glyA Serine hydroxymethyltransferase in Streptomyces coelicolor [O86565]

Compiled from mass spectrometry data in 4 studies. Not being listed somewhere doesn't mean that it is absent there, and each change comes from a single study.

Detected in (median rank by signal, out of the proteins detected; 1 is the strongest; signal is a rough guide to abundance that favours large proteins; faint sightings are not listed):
- cultured cells — no. 790 of 1900 (4 studies, 99 to 1000)

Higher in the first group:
- Streptomyces coelicolor colonies grown on SFM agar | strain 2H1I vs wild type | 1.5× (n=3)
- Streptomyces coelicolor colonies grown on SFM agar | strain 9H1A vs wild type | 1.6× (n=3)